**Pseudomonas putida arcA (Arginine deiminase) [Q88P52]**

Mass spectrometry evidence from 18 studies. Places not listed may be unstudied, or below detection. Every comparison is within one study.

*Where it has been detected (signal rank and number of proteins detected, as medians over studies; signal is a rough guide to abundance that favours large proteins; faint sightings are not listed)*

* cultured cells [rank 32 of 2000 (17 studies, middle half 12 to 62)]

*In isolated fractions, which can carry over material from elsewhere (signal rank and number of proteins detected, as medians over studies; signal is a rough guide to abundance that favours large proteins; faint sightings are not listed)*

* cultured cells, membranes [rank 4 of 2400 (1 study)]

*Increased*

* 2-aminoethylphosphonate as sole phosphorus source vs low phosphate, in membrane-enriched fraction of cultured Pseudomonas putida BIRD-1 ΔaepXVW mutant cells: 2.8-fold (n=3)
* acetate vs glucose as carbon source, in Pseudomonas putida KT2440 wild-type strain cultures: 1.6-fold (n=3)
* glucose with acetate vs glucose alone, in Pseudomonas putida KT2440 wild-type strain cultures: 2.1-fold (n=3)
* evolved strain LSM1 vs parental strain JE3692, both in glucose minimal medium, in cells of engineered Pseudomonas putida KT2440 strains: 4.2-fold (n=4)
* 48 h vs 8 h in deepwell plates, in Pseudomonas putida KT2440 engineered strain 2595: 1.6-fold (n=3)
* 48 h vs 8 h in tubes, in Pseudomonas putida KT2440 engineered strain 2595: 1.6-fold (n=3)
* CRISPRi of PP_0812, PP_0815 vs control strain, in Pseudomonas putida KT2440 isoprenol-producing CRISPRi strains: 1.6-fold (n=3)
* CRISPRi of PP_0812, PP_1769 vs control strain, in Pseudomonas putida KT2440 isoprenol-producing CRISPRi strains: 1.8-fold (n=3)
* CRISPRi of PP_0812, PP_4189 vs control strain, in Pseudomonas putida KT2440 isoprenol-producing CRISPRi strains: 1.9-fold (n=3)
* CRISPRi of PP_0813, PP_0814, PP_1769 vs control strain, in Pseudomonas putida KT2440 isoprenol-producing CRISPRi strains: 1.9-fold (n=3)
* CRISPRi of PP_0813, PP_0815, PP_1317 vs control strain, in Pseudomonas putida KT2440 isoprenol-producing CRISPRi strains: 2-fold (n=3)
* CRISPRi PP_0368+PP_0812+PP_0813+PP_0815 vs control strain, in Pseudomonas putida KT2440 CRISPRi strains engineered for isoprenol production: 1.5-fold (n=3)
* CRISPRi PP_0813+PP_0814+PP_0815 vs control strain, in Pseudomonas putida KT2440 CRISPRi strains engineered for isoprenol production: 1.8-fold (n=3)
* CRISPRi PP_0814+PP_0815+PP_1506 vs control strain, in Pseudomonas putida KT2440 CRISPRi strains engineered for isoprenol production: 1.6-fold (n=3)
* acetate vs glucose as sole carbon source, in rhamnolipid-producing Pseudomonas putida JAG1 (KT2440 derivative) cells grown in M9 mineral medium: 1.6-fold (n=5)

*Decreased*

* p-coumarate added to D-alanine and L-malate vs D-alanine and L-malate alone, in engineered Pseudomonas putida KT2440 strain grown in M9 minimal medium: 1.5-fold (n=3)
* isoprenol vs no isoprenol, in Pseudomonas putida KT2440 strain HGL0496 cultured in M9 glucose medium: 3.9-fold (n=3)
* isoprenol vs no isoprenol, in Pseudomonas putida KT2440 strain HGL0500 cultured in M9 glucose medium: 4.8-fold (n=3)
* isoprenol vs no isoprenol, in Pseudomonas putida KT2440 strain HGL0638 cultured in M9 glucose medium: 5.8-fold (n=3)
* isoprenol vs no isoprenol, in Pseudomonas putida KT2440 strain HGL0640 cultured in M9 glucose medium: 3-fold (n=3)
* CRISPRi PP_0368+PP_0751+PP_4189 vs control strain, in Pseudomonas putida KT2440 CRISPRi strains engineered for isoprenol production: 1.9-fold (n=3)
* gacA E197K and fabB L77P double mutant vs parental strain, both grown in 100 mM acetate, in genome-reduced Pseudomonas putida KT2440 SEM1.4 cells grown on acetate minimal medium: 1.8-fold (n=4)